== DG 38:4 ==

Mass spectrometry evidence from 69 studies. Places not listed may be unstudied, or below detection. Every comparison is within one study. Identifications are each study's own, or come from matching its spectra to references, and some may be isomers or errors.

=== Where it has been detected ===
- blood plasma (Homo sapiens): 14 studies
- liver (Mus musculus): 8 studies
- blood serum (Homo sapiens): 4 studies
- blood plasma (Mus musculus): 4 studies
- subcutaneous adipose tissue (Homo sapiens): 3 studies
- retina (Mus musculus): 3 studies
- sciatic nerve (Mus musculus): 3 studies
- visceral adipose tissue (Homo sapiens): 2 studies
- Huh-7 Lok cells (Homo sapiens): 2 studies
- feces (Homo sapiens): 2 studies
- skeletal muscle (Mus musculus): 2 studies
- cerebral cortex (Mus musculus): 2 studies
- feces (microbial community with Homo sapiens): 2 studies
- eggs (Aedes albopictus): 1 study
- adipocytes (Homo sapiens): 1 study
- SKOV3IP1 cells (Homo sapiens): 1 study
- Huh7 cells (Homo sapiens): 1 study
- GSC 8-11 cells (Homo sapiens): 1 study
- pancreatic cyst fluid (Homo sapiens): 1 study
- skeletal muscle (Homo sapiens): 1 study
- muscle (Homo sapiens): 1 study
- liver (Homo sapiens): 1 study
- prostate (Homo sapiens): 1 study
- BE(2) cells (Homo sapiens): 1 study
- CHLA-122 cells (Homo sapiens): 1 study
- CHLA-15 cells (Homo sapiens): 1 study
- hepatocytes (Homo sapiens): 1 study
- HEK293T cells (Homo sapiens): 1 study
- thyroid (Homo sapiens): 1 study
- frontal cortex (Homo sapiens): 1 study
- temporal cortex (Brodmann area 38) (Homo sapiens): 1 study
- Hep3B cells (Homo sapiens): 1 study
- glioblastoma stem cells (Homo sapiens): 1 study
- dorsal root ganglion (Mus musculus): 1 study
- macrophages (Mus musculus): 1 study
- epididymal adipose tissue (Mus musculus): 1 study
- cecum (Mus musculus): 1 study
- cecum (Mus musculus with Bacteroides thetaiotaomicron): 1 study
- kidney (Mus musculus): 1 study
- lung airways (Mus musculus): 1 study
- ear skin (Mus musculus): 1 study
- blood serum (Mus musculus): 1 study
- heart (Mus musculus): 1 study
- inguinal adipose tissue (Mus musculus): 1 study
- perigonadal adipose tissue (Mus musculus): 1 study
- feces (Mus musculus): 1 study
- cerebrum (Mus musculus): 1 study
- CD4+ T cells (Mus musculus): 1 study
- portal vein plasma (Mus musculus): 1 study
- cecal contents (Mus musculus): 1 study
- blood plasma (Rattus norvegicus): 1 study
- supraspinatus muscle (Rattus norvegicus): 1 study
- distal colon (Rattus norvegicus): 1 study
- colon (Rattus norvegicus): 1 study
- intestinal neoplasm (Rattus norvegicus): 1 study

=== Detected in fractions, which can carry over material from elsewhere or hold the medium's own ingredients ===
- corpus luteum, lipid droplets (Bos taurus): 1 study
- frontal cortex, extracellular vesicles (Homo sapiens): 1 study

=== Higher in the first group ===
- blood plasma of male C57BL/6 mice; diet reversal to 10% fat vs continued high-fat diet, both with streptozotocin, at 24 weeks: 2.6-fold (n=9)
- human RKI1 patient-derived glioblastoma stem cells; CMPD1 (25 µM, 14 days) persister cells vs untreated parent cells: 2.2-fold (n=3)
- cultured primary human hepatocytes; fatty acid-enriched medium vs untreated: 1.7-fold (n=4)

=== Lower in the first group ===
- blood plasma of male C57BL/6 mice; high-fat diet vs control diet, at 16 weeks: 2.6-fold (n=10)
- blood plasma of Ldlr-/- mice fed a high-fat diet enriched in trans unsaturated fatty acids; myriocin vs no myriocin, both on trans-unsaturated high-fat diet: 2.8-fold (n=10)
- in vitro differentiated CD4+ T cells from wild-type C57BL/6 mice; Th17 conditions vs no added cytokines, wild type: 2.1-fold (n=3)
- prostate tissue from prostate cancer patients; prostate cancer vs adjacent benign tissue: 1.6-fold (n=48)